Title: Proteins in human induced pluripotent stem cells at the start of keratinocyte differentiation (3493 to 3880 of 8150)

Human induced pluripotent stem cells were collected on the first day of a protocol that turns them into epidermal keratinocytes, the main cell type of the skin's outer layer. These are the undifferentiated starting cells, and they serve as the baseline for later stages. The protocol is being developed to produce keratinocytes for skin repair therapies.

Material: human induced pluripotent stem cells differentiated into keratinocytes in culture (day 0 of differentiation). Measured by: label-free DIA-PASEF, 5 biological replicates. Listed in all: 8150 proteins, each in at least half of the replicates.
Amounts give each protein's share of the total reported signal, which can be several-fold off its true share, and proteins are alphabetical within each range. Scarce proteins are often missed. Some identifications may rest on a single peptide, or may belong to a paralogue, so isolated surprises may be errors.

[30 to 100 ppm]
A2ML1 (Alpha-2-macroglobulin-like protein 1); ACSS2 (Acetyl-coenzyme A synthetase, cytoplasmic); ACTN3 (Alpha-actinin-3); ADAM17 (Disintegrin and metalloproteinase domain-containing protein 17); AFF1 (AF4/FMR2 family member 1); AFG2A (ATPase family gene 2 protein homolog A); AGPAT3 (1-acyl-sn-glycerol-3-phosphate acyltransferase gamma); AGPAT5 (1-acyl-sn-glycerol-3-phosphate acyltransferase epsilon); ALG10/ALG10B (Dol-P-Glc:Glc(2)Man(9)GlcNAc(2)-PP-Dol alpha-1,2-glucosyltransferase); ALG3 (Dol-P-Man:Man(5)GlcNAc(2)-PP-Dol alpha-1,3-mannosyltransferase); ALKBH5 (RNA demethylase ALKBH5); ANKRD28 (Serine/threonine-protein phosphatase 6 regulatory ankyrin repeat subunit A); ANXA4 (Annexin A4); ARAF (Serine/threonine-protein kinase A-Raf); ARB2A (Cotranscriptional regulator ARB2A); ARHGAP4 (Rho GTPase-activating protein 4); ARID1B (AT-rich interactive domain-containing protein 1B); ARIH2 (E3 ubiquitin-protein ligase ARIH2); ASAP3 (Arf-GAP with SH3 domain, ANK repeat and PH domain-containing protein 3); ASCC2 (Activating signal cointegrator 1 complex subunit 2); ASF1B (Histone chaperone ASF1B).
ATAD3B (ATPase family AAA domain-containing protein 3B); ATL2 (Atlastin-2); ATL3 (Atlastin-3); ATP1A2 (Sodium/potassium-transporting ATPase subunit alpha-2); ATP2B1 (Plasma membrane calcium-transporting ATPase 1); ATRX (Transcriptional regulator ATRX); BAZ2A (Bromodomain adjacent to zinc finger domain protein 2A); BCL2L13 (Bcl-2-like protein 13); BRAT1 (Integrator complex assembly factor BRAT1); BUB1B (Mitotic checkpoint serine/threonine-protein kinase BUB1 beta); CAAP1 (Caspase activity and apoptosis inhibitor 1); CAMKK2 (Calcium/calmodulin-dependent protein kinase kinase 2); CAMSAP3 (Calmodulin-regulated spectrin-associated protein 3); CAND2 (Cullin-associated NEDD8-dissociated protein 2); CARS2 (Probable cysteine--tRNA ligase, mitochondrial); CAST (Calpastatin); CBFB (Core-binding factor subunit beta); CBR4 (3-oxoacyl-[acyl-carrier-protein] reductase); CCDC43 (Coiled-coil domain-containing protein 43); CCDC50 (Coiled-coil domain-containing protein 50); CCDC9 (Coiled-coil domain-containing protein 9).
CDC27 (Cell division cycle protein 27 homolog); CDC42BPB (Serine/threonine-protein kinase MRCK beta); CDK6 (Cyclin-dependent kinase 6); CDK9 (Cyclin-dependent kinase 9); CEMIP2 (Cell surface hyaluronidase CEMIP2); CENPVL1/CENPVL2 (Centromere protein V-like protein 1); CEP290 (Centrosomal protein of 290 kDa); CFAP298 (Cilia- and flagella-associated protein 298); CFL2 (Cofilin-2); CHML (Rab proteins geranylgeranyltransferase component A 2); CHMP2B (Charged multivesicular body protein 2b); CHST14 (Carbohydrate sulfotransferase 14); CLDN7 (Claudin-7); COG5 (Conserved oligomeric Golgi complex subunit 5); Conta_crap_maxquant; CORO2A (Coronin-2A); CREB1 (Cyclic AMP-responsive element-binding protein 1); CSNK1G3 (Casein kinase I isoform gamma-3); CTSV (Cathepsin L2); CTTNBP2NL (CTTNBP2 N-terminal-like protein); CWC15 (Spliceosome-associated protein CWC15 homolog).
CXXC1 (CXXC-type zinc finger protein 1); CYFIP2 (Cytoplasmic FMR1-interacting protein 2); DAAM1 (Disheveled-associated activator of morphogenesis 1); DAPK3 (Death-associated protein kinase 3); DCAF11 (DDB1- and CUL4-associated factor 11); DCAF8 (DDB1- and CUL4-associated factor 8); DDX51 (ATP-dependent RNA helicase DDX51); DHPS (Deoxyhypusine synthase); DHRS11 (Dehydrogenase/reductase SDR family member 11); DHX38 (Pre-mRNA-splicing factor ATP-dependent RNA helicase PRP16); DHX40 (Probable ATP-dependent RNA helicase DHX40); DLG3 (Disks large homolog 3); DNA2 (DNA replication ATP-dependent helicase/nuclease DNA2); DNAAF2 (Protein kintoun); DNAJC17 (DnaJ homolog subfamily C member 17); DOCK7 (Dedicator of cytokinesis protein 7); DPP9 (Dipeptidyl peptidase 9); DPY19L3 (Protein C-mannosyl-transferase DPY19L3); DPYSL4 (Dihydropyrimidinase-related protein 4); DSC2 (Desmocollin-2); DST (Dystonin).
DUSP12 (Dual specificity protein phosphatase 12); DUSP3 (Dual specificity protein phosphatase 3); ECE1 (Endothelin-converting enzyme 1); EED (Polycomb protein EED); EIF2B2 (Translation initiation factor eIF2B subunit beta); ELP5 (Elongator complex protein 5); EP400 (E1A-binding protein p400); EPB41L5 (Band 4.1-like protein 5); FAM120A (Constitutive coactivator of PPAR-gamma-like protein 1); FBXO30 (F-box only protein 30); FOXRED1 (FAD-dependent oxidoreductase domain-containing protein 1); FPGS (Folylpolyglutamate synthase, mitochondrial); FSIP2 (Fibrous sheath-interacting protein 2); FTSJ1 (tRNA (cytidine(32)/guanosine(34)-2'-O)-methyltransferase); FUNDC2 (FUN14 domain-containing protein 2); GABARAPL1 (Gamma-aminobutyric acid receptor-associated protein-like 1); GABARAPL2 (Gamma-aminobutyric acid receptor-associated protein-like 2); GABPA (GA-binding protein alpha chain); GALC (Galactocerebrosidase); GALNS (N-acetylgalactosamine-6-sulfatase); GAN (Gigaxonin).
GBE1 (1,4-alpha-glucan-branching enzyme); GDAP1 (Ganglioside-induced differentiation-associated protein 1); GOLGA7 (Golgin subfamily A member 7); GOLIM4 (Golgi integral membrane protein 4); GOLM1 (Golgi membrane protein 1); GPC3 (Glypican-3); GRB10 (Growth factor receptor-bound protein 10); GSTM2 (Glutathione S-transferase Mu 2); GSTT1 (Glutathione S-transferase theta-1); GTF2H2/GTF2H2C (General transcription factor IIH subunit 2); GTPBP8 (GTP-binding protein 8); GUSB (Beta-glucuronidase); HAUS1 (HAUS augmin-like complex subunit 1); HDAC3 (Histone deacetylase 3); HDAC7 (Histone deacetylase 7); HERC4 (Probable E3 ubiquitin-protein ligase HERC4); HPS3 (BLOC-2 complex member HPS3); HSD17B8 ((3R)-3-hydroxyacyl-CoA dehydrogenase); HSP90AA4P (Putative heat shock protein HSP 90-alpha A4); IDO1 (Indoleamine 2,3-dioxygenase 1); ILKAP (Integrin-linked kinase-associated serine/threonine phosphatase 2C).
INPPL1 (Phosphatidylinositol 3,4,5-trisphosphate 5-phosphatase 2); INTS4 (Integrator complex subunit 4); INTS6 (Integrator complex subunit 6); IQCB1 (IQ calmodulin-binding motif-containing protein 1); IQGAP3 (Ras GTPase-activating-like protein IQGAP3); IRF2BP1 (Interferon regulatory factor 2-binding protein 1); ISCU (Iron-sulfur cluster assembly enzyme ISCU); ISY1 (Pre-mRNA-splicing factor ISY1 homolog); JARID2 (Protein Jumonji); JMY (Junction-mediating and -regulatory protein); KIF18B (Kinesin-like protein KIF18B); KIF23 (Kinesin-like protein KIF23); KIN (DNA/RNA-binding protein KIN17); KLC2 (Kinesin light chain 2); KLC4 (Kinesin light chain 4); LAMTOR2 (Ragulator complex protein LAMTOR2); LARGE2 (Xylosyl- and glucuronyltransferase LARGE2); LARP4B (La-related protein 4B); LGALSL (Galectin-related protein); LRRC57 (Leucine-rich repeat-containing protein 57); LSM8 (U6 snRNA-associated Sm-like protein LSm8).
LTN1 (E3 ubiquitin-protein ligase listerin); MARK3 (MAP/microtubule affinity-regulating kinase 3); MASTL (Serine/threonine-protein kinase greatwall); MAVS (Mitochondrial antiviral-signaling protein); MCCC1 (Methylcrotonoyl-CoA carboxylase subunit alpha, mitochondrial); MED14 (Mediator of RNA polymerase II transcription subunit 14); MED27 (Mediator of RNA polymerase II transcription subunit 27); METTL5 (rRNA N(6)-adenosine-methyltransferase METTL5); METTL9 (Protein-L-histidine N-pros-methyltransferase); MFN1 (Mitofusin-1); MGME1 (Mitochondrial genome maintenance exonuclease 1); MLLT1 (Protein ENL); MON2 (Protein MON2 homolog); MORC3 (MORC family CW-type zinc finger protein 3); MPDZ (Multiple PDZ domain protein); MPHOSPH8 (M-phase phosphoprotein 8); MRGBP (MRG/MORF4L-binding protein); MRM3 (rRNA methyltransferase 3, mitochondrial); MRPL21 (Large ribosomal subunit protein bL21m); MRPS10 (Small ribosomal subunit protein uS10m); MRPS12 (Small ribosomal subunit protein uS12m).
MRPS16 (Small ribosomal subunit protein bS16m); MSI1 (RNA-binding protein Musashi homolog 1); MSI2 (RNA-binding protein Musashi homolog 2); MT-CYB (Cytochrome b); MT-ND2 (NADH-ubiquinone oxidoreductase chain 2); MT-ND3 (NADH-ubiquinone oxidoreductase chain 3); MT-ND4 (NADH-ubiquinone oxidoreductase chain 4); MTHFS (5-formyltetrahydrofolate cyclo-ligase); MTMR2 (Phosphatidylinositol-3,5-bisphosphate 3-phosphatase MTMR2); MVB12A (Multivesicular body subunit 12A); MYD88 (Myeloid differentiation primary response protein MyD88); MYL6B (Myosin light chain 6B); MYO7B (Unconventional myosin-VIIb); NAA16 (N-alpha-acetyltransferase 16, NatA auxiliary subunit); NAA30 (N-alpha-acetyltransferase 30); NCKIPSD (NCK-interacting protein with SH3 domain); NDC80 (Kinetochore protein NDC80 homolog); NDE1 (Nuclear distribution protein nudE homolog 1); NDRG2 (Protein NDRG2); NDUFAF7 (Protein arginine methyltransferase NDUFAF7, mitochondrial); NDUFB5 (NADH dehydrogenase [ubiquinone] 1 beta subcomplex subunit 5, mitochondrial).
NECTIN2 (Nectin-2); NF1 (Neurofibromin); NFYC (Nuclear transcription factor Y subunit gamma); NGDN (Neuroguidin); NHEJ1 (Non-homologous end-joining factor 1); NKIRAS2 (NF-kappa-B inhibitor-interacting Ras-like protein 2); NOA1 (Nitric oxide-associated protein 1); NOTCH3 (Neurogenic locus notch homolog protein 3); OIP5 (Protein Mis18-beta); OSBPL1A (Oxysterol-binding protein-related protein 1); OSTF1 (Osteoclast-stimulating factor 1); OTUD4 (OTU domain-containing protein 4); P3H4 (Endoplasmic reticulum protein SC65); PAFAH2 (Platelet-activating factor acetylhydrolase 2, cytoplasmic); PAM16 (Mitochondrial import inner membrane translocase subunit TIM16); PANK1 (Pantothenate kinase 1); PANK4 (4'-phosphopantetheine phosphatase); PARD3 (Partitioning defective 3 homolog); PARL (Presenilin-associated rhomboid-like protein, mitochondrial); PARP9 (Protein mono-ADP-ribosyltransferase PARP9); PCYT1A (Choline-phosphate cytidylyltransferase A).
PDCL (Phosducin-like protein); PGGHG (Protein-glucosylgalactosylhydroxylysine glucosidase); PHF14 (PHD finger protein 14); PIGT (GPI-anchor transamidase component PIGT); PIH1D1 (PIH1 domain-containing protein 1); PIK3R4 (Phosphoinositide 3-kinase regulatory subunit 4); PKP2 (Plakophilin-2); PLCH1 (1-phosphatidylinositol 4,5-bisphosphate phosphodiesterase eta-1); PLEKHG2 (Pleckstrin homology domain-containing family G member 2); PLEKHG3 (Pleckstrin homology domain-containing family G member 3); PLSCR3 (Phospholipid scramblase 3); PMS1 (PMS1 protein homolog 1); PNISR (Arginine/serine-rich protein PNISR); POFUT2 (GDP-fucose protein O-fucosyltransferase 2); POGLUT1 (Protein O-glucosyltransferase 1); POLA2 (DNA polymerase alpha subunit B); POLR3K (DNA-directed RNA polymerase III subunit RPC10); PON2 (Serum paraoxonase/arylesterase 2); POP4 (Ribonuclease P protein subunit p29); PPA2 (Inorganic pyrophosphatase 2, mitochondrial); PPCS (Phosphopantothenate--cysteine ligase).
PPP1R10 (Serine/threonine-protein phosphatase 1 regulatory subunit 10); PPP4R2 (Serine/threonine-protein phosphatase 4 regulatory subunit 2); PPT2 (Lysosomal thioesterase PPT2); PRCC (Proline-rich protein PRCC); PREPL (Prolyl endopeptidase-like); PRKAA2 (5'-AMP-activated protein kinase catalytic subunit alpha-2); PRKAB2 (5'-AMP-activated protein kinase subunit beta-2); PRKCD (Protein kinase C delta type); PRMT3 (Protein arginine N-methyltransferase 3); PRPF39 (Pre-mRNA-processing factor 39); PRRC2B (Protein PRRC2B); PRUNE1 (Exopolyphosphatase PRUNE1); PSME3IP1 (PSME3-interacting protein); PTPMT1 (Phosphatidylglycerophosphatase and protein-tyrosine phosphatase 1); PTPN13 (Tyrosine-protein phosphatase non-receptor type 13); PTPRA (Receptor-type tyrosine-protein phosphatase alpha); PTPRS (Receptor-type tyrosine-protein phosphatase S); PTPRZ1 (Receptor-type tyrosine-protein phosphatase zeta); PUM2 (Pumilio homolog 2); PURB (Transcriptional regulator protein Pur-beta); PXDN (Peroxidasin homolog).
PXN (Paxillin); PYCR3 (Pyrroline-5-carboxylate reductase 3); QSER1 (Glutamine and serine-rich protein 1); RAB19 (Ras-related protein Rab-19); RAB23 (Ras-related protein Rab-23); RAB2B (Ras-related protein Rab-2B); RAB39A (Ras-related protein Rab-39A); RAB5B (Ras-related protein Rab-5B); RAB6D/RAB6C (Ras-related protein Rab-6D); RABGGTA (Geranylgeranyl transferase type-2 subunit alpha); RABL3 (Rab-like protein 3); RAC2 (Ras-related C3 botulinum toxin substrate 2); RARRES2 (Retinoic acid receptor responder protein 2); RASA1 (Ras GTPase-activating protein 1); RASIP1 (Ras-interacting protein 1); RBM19 (Probable RNA-binding protein 19); RBM5 (RNA-binding protein 5); RBX1 (E3 ubiquitin-protein ligase RBX1); RFT1 (Man(5)GlcNAc(2)-PP-dolichol translocation protein RFT1); RNF20 (E3 ubiquitin-protein ligase BRE1A); RNF213 (E3 ubiquitin-protein ligase RNF213).
ROCK1 (Rho-associated protein kinase 1); RP2 (Protein XRP2); RPP38 (Ribonuclease P protein subunit p38); RPS6KB2 (Ribosomal protein S6 kinase beta-2); RRP36 (Ribosomal RNA processing protein 36 homolog); RSBN1 (Lysine-specific demethylase 9); RSF1 (Remodeling and spacing factor 1); RUFY1 (RUN and FYVE domain-containing protein 1); SCAMP2 (Secretory carrier-associated membrane protein 2); SCAP (Sterol regulatory element-binding protein cleavage-activating protein); SCYL1 (N-terminal kinase-like protein); SDF2 (Stromal cell-derived factor 2); SEC61A2 (Protein transport protein Sec61 subunit alpha isoform 2); SEL1L (Protein sel-1 homolog 1); SEMA4C (Semaphorin-4C); SERF2 (Small EDRK-rich factor 2); SERPINB3 (Serpin B3); SGSH (N-sulphoglucosamine sulphohydrolase); SH3BGRL (Adapter SH3BGRL); SHTN1 (Shootin-1); SINHCAF (SIN3-HDAC complex-associated factor).
SLC11A2 (Natural resistance-associated macrophage protein 2); SLC4A1AP (Kanadaptin); SLC5A6 (Sodium-dependent multivitamin transporter); SLMAP (Sarcolemmal membrane-associated protein); SMARCC2 (SWI/SNF complex subunit SMARCC2); SMC6 (Structural maintenance of chromosomes protein 6); SMG8 (Nonsense-mediated mRNA decay factor SMG8); SNUPN (Snurportin-1); SNX18 (Sorting nexin-18); SNX9 (Sorting nexin-9); SOS1 (Son of sevenless homolog 1); SP100 (Nuclear autoantigen Sp-100); SPATS2 (Spermatogenesis-associated serine-rich protein 2); SPATS2L (SPATS2-like protein); SPRTN (DNA-dependent metalloprotease SPRTN); SPTBN2 (Spectrin beta chain, non-erythrocytic 2); SRPX (Sushi repeat-containing protein SRPX); STAG1 (Cohesin subunit SA-1); STIM1 (Stromal interaction molecule 1); STXBP1 (Syntaxin-binding protein 1); STXBP3 (Syntaxin-binding protein 3).
SYN3 (Synapsin-3); TAF12 (Transcription initiation factor TFIID subunit 12); TAF6 (Transcription initiation factor TFIID subunit 6); TAF7 (Transcription initiation factor TFIID subunit 7); TAMM41 (Phosphatidate cytidylyltransferase, mitochondrial); TAOK1 (Serine/threonine-protein kinase TAO1); TBC1D4 (TBC1 domain family member 4); TBC1D5 (TBC1 domain family member 5); TBP (TATA-box-binding protein); TCF7L1 (Transcription factor 7-like 1); TCHH (Trichohyalin); TFIP11 (Tuftelin-interacting protein 11); TGIF1 (Homeobox protein TGIF1); THOC7 (THO complex subunit 7); TIMM22 (Mitochondrial import inner membrane translocase subunit Tim22); TLK2 (Serine/threonine-protein kinase tousled-like 2); TMED1 (Transmembrane emp24 domain-containing protein 1); TMED5 (Transmembrane emp24 domain-containing protein 5); TMEM131 (Transmembrane protein 131); TMEM209 (Transmembrane protein 209); TMEM256 (Transmembrane protein 256).
TMEM70 (Transmembrane protein 70, mitochondrial); TNPO2 (Transportin-2); TOE1 (Target of EGR1 protein 1); TOLLIP (Toll-interacting protein); TOR1A (Torsin-1A); TRAPPC6B (Trafficking protein particle complex subunit 6B); TRIP11 (Thyroid receptor-interacting protein 11); TRIP4 (Activating signal cointegrator 1); TRIT1 (tRNA dimethylallyltransferase); TRO (Trophinin); TSPAN6 (Tetraspanin-6); TSPO (Translocator protein); TSPYL1 (Testis-specific Y-encoded-like protein 1); TTI2 (TELO2-interacting protein 2); TUBGCP4 (Gamma-tubulin complex component 4); UAP1 (UDP-N-acetylhexosamine pyrophosphorylase); UBAC2 (Ubiquitin-associated domain-containing protein 2); UBE3C (Ubiquitin-protein ligase E3C); UGT3A2 (UDP-glucuronosyltransferase 3A2); UQCC2 (Ubiquinol-cytochrome c reductase complex assembly factor 2); USP4 (Ubiquitin carboxyl-terminal hydrolase 4).
UTP25 (U3 small nucleolar RNA-associated protein 25 homolog); UTRN (Utrophin); VIPAS39 (Spermatogenesis-defective protein 39 homolog); VPS11 (Vacuolar protein sorting-associated protein 11 homolog); VPS18 (Vacuolar protein sorting-associated protein 18 homolog); VPS52 (Vacuolar protein sorting-associated protein 52 homolog); WAPL (Wings apart-like protein homolog); WASHC2A (WASH complex subunit 2A); WDR11 (WD repeat-containing protein 11); WDR26 (WD repeat-containing protein 26); WDR41 (WD repeat-containing protein 41); WDR44 (WD repeat-containing protein 44); WDR45B (WD repeat domain phosphoinositide-interacting protein 3); WDR54 (WD repeat-containing protein 54); WDR76 (WD repeat-containing protein 76); WFS1 (Wolframin); XPC (DNA repair protein complementing XP-C cells); XPO6 (Exportin-6); YEATS4 (YEATS domain-containing protein 4); ZC3H4 (Zinc finger CCCH domain-containing protein 4); ZC3H7B (Zinc finger CCCH domain-containing protein 7B).
ZFPL1 (Zinc finger protein-like 1); ZIC3 (Zinc finger protein ZIC 3); ZMAT2 (Zinc finger matrin-type protein 2); ZNF217 (Zinc finger protein 217); ZNF219 (Zinc finger protein 219); ZNF445 (Zinc finger protein 445); ZNF592 (Zinc finger protein 592); ZNF724 (Zinc finger protein 724); ZNF787 (Zinc finger protein 787); ZSCAN10 (Zinc finger and SCAN domain-containing protein 10).